== PTPN9 (protein-tyrosine-phosphatase), Bos taurus ==

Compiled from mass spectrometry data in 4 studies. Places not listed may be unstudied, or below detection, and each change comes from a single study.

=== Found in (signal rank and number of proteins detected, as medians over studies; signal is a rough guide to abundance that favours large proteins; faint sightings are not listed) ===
- arcuate nucleus; #1300 of 4300 (1 study)
- anterior pituitary; #1900 of 3800 (1 study)
- granulosa cells; #2300 of 4100 (1 study)
- kidney; #3700 of 5200 (1 study)